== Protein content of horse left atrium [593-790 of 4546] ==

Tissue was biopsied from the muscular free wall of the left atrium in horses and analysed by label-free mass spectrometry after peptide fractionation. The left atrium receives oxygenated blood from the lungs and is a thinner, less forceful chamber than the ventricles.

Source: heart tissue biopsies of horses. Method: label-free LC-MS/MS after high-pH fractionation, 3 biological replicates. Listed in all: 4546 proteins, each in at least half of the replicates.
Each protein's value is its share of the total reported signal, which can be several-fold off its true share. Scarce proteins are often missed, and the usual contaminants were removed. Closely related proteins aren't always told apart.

nuclear transport factor 2 (NUTF2): 0.026%; phosphoribosylaminoimidazole carboxylase, phosphoribosylaminoimidazole succinocarboxamide synthetase (PAICS): 0.026%; ribosomal protein L10a (RPL10A): 0.026%; DEAD (Asp-Glu-Ala-Asp) box helicase 1 (DDX1): 0.026%; adipogenesis associated, Mth938 domain containing (AAMDC): 0.026%; 5-nucleotidase, cytosolic IA (NT5C1A): 0.026%; hypoxanthine phosphoribosyltransferase 1 (HPRT1): 0.026%; periostin, osteoblast specific factor (POSTN): 0.026%; enoyl-CoA delta isomerase 1 (ECI1): 0.025%; proteasome (prosome, macropain) subunit, alpha type, 5 (PSMA5): 0.025%; Uncharacterized protein (RAP1A): 0.025%; dynamin 1 (DNM1): 0.025%; isochorismatase domain containing 1 (ISOC1): 0.025%; ubiquitin specific peptidase 5 (isopeptidase T) (USP5): 0.025%; NADH dehydrogenase (ubiquinone) 1 beta subcomplex, 3, 12kDa (NDUFB3): 0.025%; peptidylglycine alpha-amidating monooxygenase (PAM): 0.025%; annexin A4 (ANXA4): 0.025%; proteasome (prosome, macropain) 26S subunit, non-ATPase, 2 (PSMD2): 0.025%; BCL2-associated athanogene 3 (BAG3): 0.025%; pyruvate dehydrogenase kinase, isozyme 3 (PDK3): 0.025%; tetratricopeptide repeat domain 38 (TTC38): 0.025%.
Uncharacterized protein (CDH2): 0.025%; Uncharacterized protein (RPL7A): 0.025%; NHL repeat containing 2 (NHLRC2): 0.025%; proteasome (prosome, macropain) 26S subunit, non-ATPase, 11 (PSMD11): 0.025%; actinin, alpha 4 (ACTN4): 0.025%; CAP, adenylate cyclase-associated protein, 2 (yeast) (CAP2): 0.025%; Equus caballus glutathione peroxidase 1 (GPX1), mRNA. (GPX1): 0.025%; B-cell receptor-associated protein 31 (BCAP31): 0.025%; Acylphosphatase-2 (ACYP2): 0.024%; dimethylarginine dimethylaminohydrolase 2 (DDAH2): 0.024%; S100 calcium binding protein A11 (S100A11): 0.024%; nucleosome assembly protein 1-like 4 (NAP1L4): 0.024%; platelet-activating factor acetylhydrolase 1b, regulatory subunit 1 (45kDa) (PAFAH1B1): 0.024%; Equus caballus heterogeneous nuclear ribonucleoprotein A1 (HNRNPA1), mRNA. (HNRNPA1): 0.024%; ATP synthase, H+ transporting, mitochondrial Fo complex, subunit s (factor B) (ATP5S): 0.024%; caldesmon 1 (CALD1): 0.024%; Equus caballus ribosomal protein L5 (RPL5), mRNA. (RPL5): 0.024%; adenine phosphoribosyltransferase (APRT): 0.024%; spermine synthase (SMS): 0.024%; phosphatidylinositol-4-phosphate 5-kinase, type I, beta (PIP5K1B): 0.024%, detected in 2 of 3; FAM47E-STBD1 readthrough (STBD1): 0.024%.
NADH dehydrogenase (ubiquinone) 1 alpha subcomplex, 3, 9kDa (NDUFA3): 0.024%; Uncharacterized protein (ENSECAG00000014552): 0.024%; myosin, heavy chain 14, non-muscle (ENSECAG00000006756): 0.023%; N(alpha)-acetyltransferase 50, NatE catalytic subunit (NAA50): 0.023%; coenzyme Q3 methyltransferase (COQ3): 0.023%; Amine oxidase (ENSECAG00000008739): 0.023%; Equus caballus superoxide dismutase 1, soluble (SOD1), mRNA. (SOD1): 0.023%; catenin (cadherin-associated protein), alpha 1, 102kDa (CTNNA1): 0.023%; fumarylacetoacetate hydrolase (fumarylacetoacetase) (FAH): 0.023%; destrin (actin depolymerizing factor) (DSTN): 0.023%; prolyl endopeptidase (PREP): 0.023%; Uncharacterized protein (ATP2A1): 0.023%; carboxymethylenebutenolidase homolog (Pseudomonas) (CMBL): 0.023%; Equus caballus peptidylprolyl isomerase B (cyclophilin B) (PPIB), mRNA. (PPIB): 0.023%; Proteasome subunit alpha type (ENSECAG00000020597): 0.023%; Equus caballus protein kinase, AMP-activated, alpha 2 catalytic subunit (PRKAA2), mRNA. (PRKAA2): 0.023%; mannose phosphate isomerase (MPI): 0.023%; Uncharacterized protein (ADSL): 0.023%; Uncharacterized protein (ENSECAG00000011023): 0.023%; ATP synthase, H+ transporting, mitochondrial Fo complex, subunit E (ATP5I): 0.023%; ribosomal protein L15 (RPL15): 0.023%.
Equus caballus protein kinase, AMP-activated, beta 2 non-catalytic subunit (PRKAB2), mRNA. (PRKAB2): 0.023%; glucosidase, alpha (GANAB): 0.023%; proteasome (prosome, macropain) 26S subunit, ATPase, 1 (PSMC1): 0.023%; ribosomal protein L8 (RPL8): 0.023%; transketolase (TKT): 0.023%; UDP-glucose glycoprotein glucosyltransferase 1 (UGGT1): 0.023%; Peptidyl-prolyl cis-trans isomerase (FKBP3): 0.022%; Uncharacterized protein (ENSECAG00000016970): 0.022%; eukaryotic translation initiation factor 3, subunit A (EIF3A): 0.022%; fatty acid synthase (FASN): 0.022%; cysteine conjugate-beta lyase, cytoplasmic (KYAT1): 0.022%; carbohydrate kinase domain containing (NAXD): 0.022%; translocase of outer mitochondrial membrane 70 homolog A (S. cerevisiae) (TOMM70): 0.022%; ankyrin repeat domain 1 (cardiac muscle) (ANKRD1): 0.022%; A kinase (PRKA) anchor protein 13 (AKAP13): 0.022%; spectrin, alpha, erythrocytic 1 (SPTA1): 0.022%; RAB1A, member RAS oncogene family (RAB1A): 0.022%; Uncharacterized protein (ENSECAG00000019352): 0.022%; Equus caballus hydroxysteroid (17-beta) dehydrogenase 4 (HSD17B4), mRNA. (HSD17B4): 0.022%; sorbin and SH3 domain containing 2 (SORBS2): 0.022%; cysteine and glycine-rich protein 1 (CSRP1): 0.022%.
7-dehydrocholesterol reductase (DHCR7): 0.022%; Uncharacterized protein (Spi2-8): 0.022%; metaxin 2 (MTX2): 0.022%; translocase of inner mitochondrial membrane 44 homolog (yeast) (TIMM44): 0.022%; synuclein, alpha (non A4 component of amyloid precursor) (SNCA): 0.022%; proteasome (prosome, macropain) subunit, alpha type, 4 (PSMA4): 0.022%; microtubule-associated protein tau (MAPT): 0.022%; ras-related C3 botulinum toxin substrate 1 (rho family, small GTP binding protein Rac1) (RAC1): 0.022%; pyruvate dehydrogenase phosphatase regulatory subunit (PDPR): 0.022%; NADH dehydrogenase (ubiquinone) flavoprotein 3, 10kDa (NDUFV3): 0.022%; growth hormone regulated TBC protein 1 (GRTP1): 0.021%; calpain 1, (mu/I) large subunit (CAPN1): 0.021%; dynein, cytoplasmic 1, light intermediate chain 1 (DYNC1LI1): 0.021%; synemin, intermediate filament protein (SYNM): 0.021%; Uncharacterized protein (ENSECAG00000000594): 0.021%; mitochondrial trans-2-enoyl-CoA reductase (MECR): 0.021%; proteasome (prosome, macropain) subunit, alpha type, 7 (PSMA7): 0.021%; tubulin, alpha 8 (TUBA8): 0.021%; junctophilin 1 (JPH1): 0.021%; aminoadipate-semialdehyde synthase (AASS): 0.021%; phosphatase, orphan 1 (PHOSPHO1): 0.021%.
Ribosomal protein L19 (ENSECAG00000025080): 0.021%; thioredoxin reductase 2 (TXNRD2): 0.021%; proteasome (prosome, macropain) subunit, alpha type, 3 (PSMA3): 0.021%; heterogeneous nuclear ribonucleoprotein D (AU-rich element RNA binding protein 1, 37kDa) (HNRNPD): 0.021%; tyrosine 3-monooxygenase/tryptophan 5-monooxygenase activation protein, theta (YWHAQ): 0.021%; serpin peptidase inhibitor, clade D (heparin cofactor), member 1 (SERPIND1): 0.021%; TNF receptor-associated protein 1 (TRAP1): 0.021%; aminolevulinate dehydratase (ALAD): 0.02%; glutathione S-transferase kappa 1 (GSTK1): 0.02%; ribosomal protein L27 (RPL27): 0.02%; karyopherin (importin) beta 1 (KPNB1): 0.02%; ribosomal protein S13 (RPS13): 0.02%; ATP synthase, H+ transporting, mitochondrial F1 complex, delta subunit (ATP5D): 0.02%; junction plakoglobin (JUP): 0.02%; Alcohol dehydrogenase (NADP+)-like protein (AKR1A1): 0.02%; calumenin (CALU): 0.02%; Equus caballus ribosomal protein, large, P2 (RPLP2), mRNA. (RPLP2): 0.02%; tRNA-splicing ligase RtcB homolog (RTCB): 0.02%; Alpha-centractin-like protein (ACTR1A): 0.02%; cytoskeleton-associated protein 4 (CKAP4): 0.02%; basal cell adhesion molecule (Lutheran blood group) (BCAM): 0.02%.
sarcoglycan, alpha (50kDa dystrophin-associated glycoprotein) (SGCA): 0.02%; Uncharacterized protein (ENSECAG00000022097): 0.02%; glutaredoxin 5 (GLRX5): 0.02%; Malic enzyme (ME2): 0.019%; CAP, adenylate cyclase-associated protein 1 (yeast) (CAP1): 0.019%; Equus caballus matrin 3 (MATR3), mRNA. (MATR3): 0.019%; Uncharacterized protein (ENSECAG00000008928): 0.019%; Uncharacterized protein (SMC3): 0.019%; protein kinase, cAMP-dependent, regulatory, type II, beta (PRKAR2B): 0.019%; mitochondrial pyruvate carrier 2 (MPC2): 0.019%; NADH dehydrogenase (ubiquinone) 1 beta subcomplex, 11, 17.3kDa (NDUFB11): 0.019%; copine III (CPNE3): 0.019%; proteasome (prosome, macropain) subunit, beta type, 5 (PSMB5): 0.019%; peptidase (mitochondrial processing) alpha (PMPCA): 0.019%; methylcrotonoyl-CoA carboxylase 1 (alpha) (MCCC1): 0.019%; Uncharacterized protein (ENSECAG00000010622): 0.019%; NADH dehydrogenase (ubiquinone) 1 beta subcomplex, 1, 7kDa (NDUFB1): 0.019%; serine/threonine kinase receptor associated protein (STRAP): 0.019%; VAMP (vesicle-associated membrane protein)-associated protein A, 33kDa (VAPA): 0.019%; cytochrome c oxidase subunit VIIa polypeptide 2 like (COX7A2L): 0.019%; ATP synthase, H+ transporting, mitochondrial Fo complex, subunit F2 (ATP5J2): 0.019%.
abhydrolase domain containing 10 (ABHD10): 0.019%; alcohol dehydrogenase, iron containing, 1 (ADHFE1): 0.019%; cytochrome c oxidase subunit VIIa polypeptide 2 (liver) (COX7A2): 0.019%; Equus caballus ribosomal protein S4 (RPS4), mRNA. (RPS4X): 0.019%; syntrophin, beta 1 (dystrophin-associated protein A1, 59kDa, basic component 1) (SNTB1): 0.019%; aldo-keto reductase family 1, member D1 (AKR1D1): 0.019%; serpin peptidase inhibitor, clade B (ovalbumin), member 9 (SERPINB9): 0.018%; RAB11B, member RAS oncogene family (RAB11B): 0.018%; COP9 signalosome subunit 2 (COPS2): 0.018%; cell division cycle 42 (CDC42): 0.018%; glyoxylate reductase/hydroxypyruvate reductase (GRHPR): 0.018%; calcium channel, voltage-dependent, alpha 2/delta subunit 1 (CACNA2D1): 0.018%; inositol(myo)-1(or 4)-monophosphatase 1 (IMPA1): 0.018%; dynamin 2 (DNM2): 0.018%; PTGES3L-AARSD1 readthrough (PTGES3L-AARSD1): 0.018%; NAD(P)H dehydrogenase, quinone 1 (NQO1): 0.018%; smoothelin (SMTN): 0.018%; Equus caballus clusterin (CLU), mRNA. (CLU): 0.018%; Equus caballus catenin (cadherin-associated protein), beta 1, 88kDa (CTNNB1), mRNA. (CTNNB1): 0.018%; protein phosphatase 1, regulatory subunit 7 (PPP1R7): 0.018%; low density lipoprotein receptor-related protein associated protein 1 (LRPAP1): 0.018%.
peptidase (mitochondrial processing) beta (PMPCB): 0.018%; Y box binding protein 1 (ENSECAG00000023592): 0.018%; ribophorin I (RPN1): 0.018%; ATPase family, AAA domain containing 1 (ATAD1): 0.018%; ribosomal protein L35a (RPL35A): 0.018%; sarcoglycan, beta (43kDa dystrophin-associated glycoprotein) (SGCB): 0.018%; 6-phosphogluconolactonase (PGLS): 0.018%; cullin-associated and neddylation-dissociated 2 (putative) (CAND2): 0.018%; mitochondrial translational release factor 1 (MTRF1): 0.018%; proteasome (prosome, macropain) subunit, beta type, 1 (PSMB1): 0.018%; ribosomal protein L28 (RPL28): 0.017%; phosphorylase kinase, alpha 1 (muscle) (PHKA1): 0.017%; phosphate cytidylyltransferase 2, ethanolamine (PCYT2): 0.017%; ankyrin 2, neuronal (ANK2): 0.017%; angiotensinogen (serpin peptidase inhibitor, clade A, member 8) (AGT): 0.017%; splicing factor proline/glutamine-rich (SFPQ): 0.017%; eukaryotic translation initiation factor 4H (EIF4H): 0.017%; mitogen-activated protein kinase kinase 1 (MAP2K1): 0.017%; Equus caballus phosphorylase, glycogen, liver (PYGL), mRNA. (PYGL): 0.017%; heterochromatin protein 1, binding protein 3 (HP1BP3): 0.017%; fumarylacetoacetate hydrolase domain containing 1 (FAHD1): 0.017%.
inter-alpha-trypsin inhibitor heavy chain family, member 4 (ITIH4): 0.017%; cullin 5 (CUL5): 0.017%; laminin, alpha 4 (LAMA4): 0.017%; ubiquitin-conjugating enzyme E2 variant 1 (UBE2V1): 0.017%; ribosomal protein S2 (RPS2): 0.017%; ribosomal protein L17 (RPL17): 0.017%; phosphoglucomutase 3 (PGM3): 0.017%; serpin peptidase inhibitor, clade F (alpha-2 antiplasmin, pigment epithelium derived factor), member 2 (SERPINF2): 0.017%; cytochrome c oxidase assembly factor 3 (COA3): 0.017%.